DHTKD1, dehydrogenase E1 and transketolase domain containing 1 in Equus caballus

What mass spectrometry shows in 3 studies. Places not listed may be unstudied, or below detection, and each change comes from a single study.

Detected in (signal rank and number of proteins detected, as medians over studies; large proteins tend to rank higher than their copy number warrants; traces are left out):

- left ventricle | rank 740 of 3600 (2 studies, 470 to 1000)
- right ventricle | rank 1100 of 4600 (1 study)
- right atrium | rank 1100 of 3900 (2 studies, 670 to 1600)
- left atrium | rank 1200 of 3100 (3 studies, 780 to 1300)